**TG 16:1_34:1**

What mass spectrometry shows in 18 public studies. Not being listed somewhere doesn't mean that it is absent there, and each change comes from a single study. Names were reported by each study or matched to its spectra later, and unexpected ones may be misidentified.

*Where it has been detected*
blood plasma (Homo sapiens): 4 studies
liver (Mus musculus): 2 studies
blood serum (Bos taurus): 1 study
melanoma xenograft tumor (Homo sapiens with Mus musculus): 1 study
blood serum (Homo sapiens): 1 study
umbilical cord blood plasma (Homo sapiens): 1 study
MCF-7 cells (Homo sapiens): 1 study
T-47D cells (Homo sapiens): 1 study
feces (Homo sapiens): 1 study
A549 cells (Homo sapiens): 1 study
T3M4 cells (Homo sapiens): 1 study
bone marrow-derived macrophages (Mus musculus): 1 study
liver tumor (Mus musculus): 1 study
blood plasma (Mus musculus): 1 study
white adipose tissue (Myotis lucifugus): 1 study
liver (Rattus norvegicus): 1 study

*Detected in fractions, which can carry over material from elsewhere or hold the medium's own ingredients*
SH-SY5Y cells, endolysosomes (Homo sapiens): 1 study

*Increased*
long-chain triglyceride ketogenic diet vs control diet [plasma of mice bearing WM47 human melanoma xenografts]: 1.6x (n=7)
acetylated LDL preload vs untreated [bone marrow-derived macrophages from male C57BL/6J mice]: 4.2x (n=4)
TLR2 ligand (48 h) vs untreated [bone marrow-derived macrophages from male C57BL/6J mice]: 4.3x (n=4)
TLR3 ligand (48 h) vs untreated [bone marrow-derived macrophages from male C57BL/6J mice]: 14x (n=4)
TLR4 ligand (48 h) vs untreated [bone marrow-derived macrophages from male C57BL/6J mice]: 57x (n=4); this study has 7 more such comparisons
TLR2 ligand (24 h) vs untreated [bone marrow-derived macrophages differentiated in culture from C57BL/6J mice]: 1.8x (n=4)
TLR7 ligand (24 h) vs untreated [bone marrow-derived macrophages differentiated in culture from C57BL/6J mice]: 1.7x (n=4)
TLR9 ligand (24 h) vs untreated [bone marrow-derived macrophages differentiated in culture from C57BL/6J mice]: 1.9x (n=4)
TLR2 ligand (48 h) vs untreated [bone marrow-derived macrophages differentiated in culture from C57BL/6J mice]: 5.6x (n=4); this study has 4 more such comparisons
TLR2 ligand (48 h) vs untreated, wild type [bone marrow-derived macrophages from C57BL/6J mice]: 6.1x (n=4)
TLR3 ligand (48 h) vs untreated, wild type [bone marrow-derived macrophages from C57BL/6J mice]: 4.3x (n=3)
TLR4 ligand (48 h) vs untreated, wild type [bone marrow-derived macrophages from C57BL/6J mice]: 11x (n=4)
TLR2 ligand (48 h) vs untreated, TRIF knockout [bone marrow-derived macrophages from C57BL/6J mice]: 5.3x (n=4); this study has 2 more such comparisons
TLR2 ligand (48 h) vs untreated [bone marrow-derived macrophages from C57BL/6J mice]: 4.9x (n=4)
TLR3 ligand (48 h) vs untreated [bone marrow-derived macrophages from C57BL/6J mice]: 14x (n=4)
TLR4 ligand (48 h) vs untreated [bone marrow-derived macrophages from C57BL/6J mice]: 15x (n=4)
TLR7 ligand (48 h) vs untreated [bone marrow-derived macrophages from C57BL/6J mice]: 20x (n=4); this study has 2 more such comparisons
interferon-gamma vs untreated [bone marrow-derived macrophages from C57BL/6J mice, wild-type]: 1.9x (n=4)
TLR3 ligand vs untreated [bone marrow-derived macrophages from C57BL/6J mice, wild-type]: 3.5x (n=4)
TLR4 ligand vs untreated [bone marrow-derived macrophages from C57BL/6J mice, wild-type]: 5.2x (n=4)
TLR4 ligand plus interferon-gamma vs untreated [bone marrow-derived macrophages from C57BL/6J mice, wild-type]: 13x (n=4); this study has 3 more such comparisons
high fat diet vs control diet, both PBS injected [liver of adult male C57BL/6N mice]: 7.2x (n=4)
chronic 10% CCl4 vs olive oil control [liver of adult male mice]: 2.1x (n=6)
giredestrant plus palbociclib (7 days) vs DMSO [human MCF-7 breast cancer cells]: 2x (n=4)

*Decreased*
long-chain triglyceride ketogenic diet vs control diet [plasma of mice bearing A375 human melanoma xenografts]: 1.7x (n=11)
LCT-MCT ketogenic diet vs control diet [plasma of mice bearing A375 human melanoma xenografts]: 1.7x (n=10)
giredestrant (1 nM, 7 days) vs DMSO [human T-47D breast cancer cells]: 1.6x (n=4)
giredestrant plus palbociclib (7 days) vs DMSO [human T-47D breast cancer cells]: 2.8x (n=4)